Title: Schizosaccharomyces pombe MDH1 (Malate dehydrogenase, mitochondrial) [Q9Y7R8]

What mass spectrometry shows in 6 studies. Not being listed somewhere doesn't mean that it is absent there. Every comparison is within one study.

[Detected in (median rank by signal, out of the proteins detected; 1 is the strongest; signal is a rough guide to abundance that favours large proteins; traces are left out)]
* cultured cells [rank 400 of 1800 (4 studies, 380 to 410)]

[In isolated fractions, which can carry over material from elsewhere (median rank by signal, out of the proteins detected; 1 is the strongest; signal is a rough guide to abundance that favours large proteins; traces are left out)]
* cultured cells, culture medium [rank 590 of 2800 (1 study)]

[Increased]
* thiamine (4 h, slp1 repression) vs 0 h [fission yeast p41-nmt1:slp1 cells grown in EMM]: 1.6x (n=4)
* thiamine (5 h, slp1 repression) vs 0 h [fission yeast p41-nmt1:slp1 cells grown in EMM]: 1.7x (n=4)
* thiamine (6 h, slp1 repression) vs 0 h [fission yeast p41-nmt1:slp1 cells grown in EMM]: 1.5x (n=4)
* phosphate-free medium for 4 h vs before starvation [Schizosaccharomyces pombe whole-cell lysates]: 1.7x
* phosphate-free medium for 8 h vs before starvation [Schizosaccharomyces pombe whole-cell lysates]: 2.7x
* phosphate-free medium for 12 h vs before starvation [Schizosaccharomyces pombe whole-cell lysates]: 3.1x
* phosphate-free medium for 24 h vs before starvation [Schizosaccharomyces pombe whole-cell lysates]: 4.4x
* phosphate starvation for 12 h vs phosphate-replete medium [culture medium of Schizosaccharomyces pombe cells grown in defined synthetic medium for 12 h]: 4.3x (n=3)